# NCU08094 Dihydrofolate reductase, Neurospora crassa

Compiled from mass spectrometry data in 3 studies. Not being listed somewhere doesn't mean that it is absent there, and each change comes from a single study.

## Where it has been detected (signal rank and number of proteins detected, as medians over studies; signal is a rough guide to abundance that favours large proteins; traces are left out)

  cultured cells — no. 1400 of 3200 (2 studies, 1100 to 1700)
  mycelium — no. 1600 of 3600 (1 study)
  conidia — no. 2100 of 3600 (1 study)